Lonrf3 (LON peptidase N-terminal domain and RING finger protein 3), Mus musculus [Q9D4H7]

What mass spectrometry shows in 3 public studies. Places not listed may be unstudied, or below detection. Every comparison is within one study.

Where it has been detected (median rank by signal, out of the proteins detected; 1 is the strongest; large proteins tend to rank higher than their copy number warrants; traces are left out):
- spermatocytes: #4200 of 7000 (1 study)
- spermatogonia: #4500 of 7300 (1 study)
- testis: #5300 of 9600 (2 studies, 5000 to 5600)

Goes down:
- zygotene vs leptotene spermatocytes, in sorted male germ cells from mouse testis: quantified only in Leptotene (n=3)